# SAUSA300_1247 – Thioesterase domain-containing protein, Staphylococcus aureus [A0A0H2XFE3]

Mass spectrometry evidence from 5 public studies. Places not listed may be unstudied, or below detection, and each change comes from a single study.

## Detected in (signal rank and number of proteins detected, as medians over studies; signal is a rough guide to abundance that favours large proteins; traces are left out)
• cultured cells [rank 880 of 1500 (5 studies, 620 to 890)]

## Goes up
• cells of Staphylococcus aureus USA300 LAC grown in TSB; 6 h vs 3 h of growth: 1.5-fold (n=4)
• Staphylococcus aureus USA300 JE2 cultures in BHI broth; cefazolin (16 µg/mL) vs untreated: 1.5-fold (n=3)
• Staphylococcus aureus JE2 (MRSA) cultures grown on agar; growth in milk vs growth on BHI: 1.7-fold (n=5)
• Staphylococcus aureus JE2 (MRSA) cultures grown on agar; growth in milk vs growth on bovine serum: 5.1-fold (n=5)

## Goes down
• Staphylococcus aureus JE2 (MRSA) cultures grown on agar; growth on bovine serum vs growth on BHI: 2.9-fold (n=5)